## Protein content of Mozambique tilapia gills in freshwater (rows 1–182 of 729)

Whole gills were taken from Mozambique tilapia (Oreochromis mossambicus) kept in freshwater as handling controls in a salinity-acclimation study. This euryhaline cichlid can live in freshwater and in water several times saltier than the sea. Its gill epithelium carries the ion-transporting cells that adjust salt balance. Proteins were identified against the Nile tilapia reference proteome, so names follow that closely related species.

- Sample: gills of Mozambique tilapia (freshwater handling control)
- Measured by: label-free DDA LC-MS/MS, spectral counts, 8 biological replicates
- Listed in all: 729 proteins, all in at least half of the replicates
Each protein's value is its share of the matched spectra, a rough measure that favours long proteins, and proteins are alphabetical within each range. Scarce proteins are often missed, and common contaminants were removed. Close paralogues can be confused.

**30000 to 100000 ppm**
Gene or accession,Protein
XP_003443175.1,"actin, cytoplasmic 1"

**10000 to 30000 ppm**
Id,Protein
NP_001266373.1,collagen alpha-1(I) chain precursor
NP_001266576.1,elongation factor 1a
NP_001269826.1,collagen alpha-2(I) chain precursor
XP_003442126.1,hemoglobin subunit beta-A
XP_003443121.1,myosin-9 isoform X1
XP_003455078.1,tubulin beta-1 chain
XP_005468816.1,hemoglobin subunit alpha-B
XP_013132365.1,filamin-A isoform X4
XP_019205602.1,"keratin, type II cytoskeletal 8"
XP_019208774.1,
XP_019213315.1,hemoglobin subunit alpha-A
XP_019214365.1,"myosin heavy chain, fast skeletal muscle"

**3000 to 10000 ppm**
Id,Protein name
NP_001266481.1,"glyceraldehyde-3-phosphate dehydrogenase, testis-specific"
NP_001269818.1,collagen alpha-1(I) chain-like precursor
XP_003437831.2,gelsolin isoform X1
XP_003440458.1,isocitrate dehydrogenase
XP_003440692.1,heat shock protein HSP 90-alpha
XP_003440908.1,"ATP synthase subunit beta, mitochondrial"
XP_003441066.1,cofilin-2
XP_003441591.1,intermediate filament protein ON3
XP_003442742.1,WD repeat-containing protein 1
XP_003443722.1,"malate dehydrogenase, mitochondrial"
XP_003444080.1,protein NDRG1 isoform X1
XP_003444234.1,14-3-3 protein beta/alpha-A
XP_003444248.1,gelsolin
XP_003444532.1,"actin, cytoplasmic 1"
XP_003445507.2,alpha-actinin-1 isoform X3
XP_003446597.2,sodium/potassium-transporting ATPase subunit alpha-1 isoform X1
XP_003446598.2,sodium/potassium-transporting ATPase subunit alpha-1-like isoform X1
XP_003446867.1,fructose-bisphosphate aldolase C-B
XP_003446914.1,histone H2AX
XP_003447699.1,14-3-3 protein beta/alpha-A
XP_003447786.1,"actin, alpha cardiac"
XP_003447953.1,myosin-9 isoform X1
XP_003448256.1,transketolase
XP_003448938.1,heat shock cognate 71 kDa protein
XP_003449188.1,"keratin, type II cytoskeletal 8"
XP_003449793.1,rab GDP dissociation inhibitor beta
XP_003451163.1,beta-enolase
XP_003451209.1,
XP_003451515.1,"ATP synthase subunit alpha, mitochondrial isoform X1"
XP_003451866.1,plastin-3
XP_003452138.1,14-3-3 protein zeta/delta
XP_003453824.1,"keratin, type I cytoskeletal 20"
XP_003454679.1,"keratin, type I cytoskeletal 19"
XP_003454771.1,sodium/potassium-transporting ATPase subunit beta-233
XP_003455581.2,fibrinogen beta chain
XP_003456076.1,L-lactate dehydrogenase B chain
XP_003456776.1,carbonic anhydrase
XP_003457284.1,uncharacterized protein tbtbp
XP_003458754.1,macrophage-capping protein isoform X2
XP_003459724.1,nucleoside diphosphate kinase A2
XP_005454127.1,"keratin, type I cytoskeletal 18"
XP_005458334.1,histidine-rich glycoprotein
XP_005458610.1,myosin-11 isoform X1
XP_005463064.1,
XP_005471558.1,"actin, aortic smooth muscle"
XP_005478746.1,elongation factor 2
XP_013126432.2,neuroblast differentiation-associated protein AHNAK
XP_013132431.1,IgGFc-binding protein
XP_019203045.1,complement C3
XP_019206973.1,sodium/potassium-transporting ATPase subunit alpha-1 isoform X2
XP_019208998.1,hemopexin isoform X1
XP_019209097.1,alpha-1-antitrypsin homolog
XP_019212665.1,fibronectin isoform X1
XP_019215643.1,fibrinogen gamma chain
XP_019217100.1,
XP_019219393.1,
XP_019220227.1,uncharacterized protein LOC100699110 isoform X1
XP_025755734.1,serotransferrin-like isoform X1
XP_025762131.1,hemoglobin subunit beta-A-like isoform X2
XP_025764925.1,talin-1

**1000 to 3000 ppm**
Id,Description
NP_001266612.1,myoglobin
XP_003437702.2,pyruvate kinase PKM isoform X1
XP_003438377.1,actin-related protein 2
XP_003438531.1,fructose-bisphosphate aldolase A
XP_003438945.1,"citrate synthase, mitochondrial"
XP_003439057.1,
XP_003439323.1,carbonic anhydrase 1
XP_003439431.1,coactosin-like protein
XP_003439434.1,"dihydrolipoyl dehydrogenase, mitochondrial"
XP_003440148.1,
XP_003440736.1,calmodulin
XP_003441247.1,nidogen-1
XP_003441481.1,F-actin-capping protein subunit beta isoform X2
XP_003441589.1,"keratin, type I cytoskeletal 18"
XP_003441593.1,myosin regulatory light polypeptide 9
XP_003441603.1,60S acidic ribosomal protein P0
XP_003441805.1,"glutamate dehydrogenase, mitochondrial"
XP_003442303.1,"aspartate aminotransferase, mitochondrial"
XP_003442598.1,nucleoside diphosphate kinase B
XP_003442834.1,cell division control protein 42 homolog isoform X1
XP_003442945.1,"trifunctional enzyme subunit alpha, mitochondrial"
XP_003443119.1,ATP-dependent RNA helicase DDX39A
XP_003443932.1,endoplasmin
XP_003444628.1,GTP-binding nuclear protein Ran
XP_003444774.1,EH domain-containing protein 1
XP_003444858.1,
XP_003444952.1,"6-phosphogluconate dehydrogenase, decarboxylating"
XP_003444990.1,lumican
XP_003445278.1,ADP/ATP translocase 2
XP_003445574.1,annexin A1
XP_003446442.1,60S ribosomal protein L23
XP_003446805.1,"dihydrolipoyllysine-residue acetyltransferase component of pyruvate dehydrogenase complex, mitochondrial isoform X1"
XP_003447228.1,adenylyl cyclase-associated protein 1
XP_003447706.1,"pyruvate dehydrogenase E1 component subunit beta, mitochondrial"
XP_003448052.1,protein disulfide-isomerase
XP_003448307.1,heterogeneous nuclear ribonucleoprotein A1
XP_003448978.3,glutathione S-transferase A isoform X2
XP_003448999.4,40S ribosomal protein S3
XP_003449253.1,F-actin-capping protein subunit alpha-2
XP_003449376.1,apolipoprotein A-I
XP_003449546.1,plastin-2
XP_003449563.1,isocitrate dehydrogenase
XP_003449849.1,creatine kinase M-type
XP_003450633.1,triosephosphate isomerase B
XP_003451165.1,profilin-1
XP_003451313.1,
XP_003451499.1,phosphoglycerate kinase 1
XP_003451958.1,actin-related protein 3
XP_003452369.1,epithelial cell adhesion molecule isoform X1
XP_003452873.1,parvalbumin beta
XP_003453233.1,glycerol-3-phosphate dehydrogenase 1-like protein
XP_003453476.1,heterogeneous nuclear ribonucleoprotein A/B
XP_003453803.1,peroxiredoxin-1
XP_003454040.2,
XP_003454182.1,"aspartate aminotransferase, cytoplasmic"
XP_003454217.1,phosphatidylethanolamine-binding protein 1
XP_003454292.1,rho-related GTP-binding protein RhoA-C
XP_003454556.1,hexokinase-1
XP_003454567.1,"actin, alpha skeletal muscle A"
XP_003454596.1,"isoleucine--tRNA ligase, cytoplasmic"
XP_003455475.1,protein disulfide-isomerase A3
XP_003455997.3,"actin, cytoplasmic 2"
XP_003456217.1,moesin isoform X1
XP_003457500.1,collagen alpha-1(VI) chain
XP_003458332.2,glucose-6-phosphate isomerase
XP_003459908.2,"malate dehydrogenase, cytoplasmic isoform X2"
XP_005450382.1,calpastatin isoform X10
XP_005453948.1,glutathione S-transferase A
XP_005454005.1,nucleolin
XP_005455495.1,glyceraldehyde-3-phosphate dehydrogenase
XP_005455851.1,serine/threonine-protein phosphatase 2A 65 kDa regulatory subunit A beta isoform
XP_005463588.1,low choriolytic enzyme
XP_005464226.1,eukaryotic initiation factor 4A-I
XP_005466057.1,leukocyte elastase inhibitor isoform X1
XP_005469730.1,copine-1
XP_005471393.1,vinculin
XP_005472267.1,T-complex protein 1 subunit theta isoform X1
XP_005476741.1,far upstream element-binding protein 1 isoform X1
XP_005477134.2,
XP_005478056.1,ubiquitin-like modifier-activating enzyme 1
XP_005478145.1,myosin light polypeptide 6 isoform X1
XP_013119750.1,fibrinogen alpha chain
XP_013120959.2,collagen alpha-2(VI) chain
XP_013124055.1,von Willebrand factor isoform X1
XP_013128013.2,
XP_013128933.2,histidine-rich glycoprotein isoform X1
XP_013129039.1,"aconitate hydratase, mitochondrial"
XP_019200777.1,
XP_019203043.1,complement C3 isoform X1
XP_019203430.1,golgin subfamily A member 4 isoform X2
XP_019203683.1,alpha-2-HS-glycoprotein
XP_019204553.1,collagen alpha-1(XII) chain isoform X2
XP_019205263.1,tubulin alpha-1C chain isoform X3
XP_019205831.1,
XP_019208299.2,collagen alpha-3(VI) chain
XP_019209844.1,histone H1-like
XP_019209914.1,polyubiquitin-B
XP_019212738.1,alpha-2-macroglobulin
XP_019212925.1,uncharacterized protein LOC106097367
XP_019213321.1,hemoglobin subunit alpha-A
XP_019214363.1,"myosin heavy chain, fast skeletal muscle"
XP_019214720.1,
XP_019216598.1,endoplasmic reticulum chaperone BiP
XP_019217361.1,catalase
XP_019219732.1,heterogeneous nuclear ribonucleoprotein A0
XP_019223072.1,TRPM8 channel-associated factor homolog
XP_025753617.1,alpha-actinin-4 isoform X7
XP_025758130.1,histone H3
YP_003355025.1,cytochrome c oxidase subunit II (mitochondrion)

Cytoskeletal proteins, haemoglobin chains, type I collagens and plasma proteins such as hemopexin, serotransferrin and complement C3 rank near the top. This reflects a richly perfused organ with a supporting skeleton and muscle, not just epithelium. Sodium/potassium-ATPase alpha-1 is already prominent, as expected for gill ionocytes.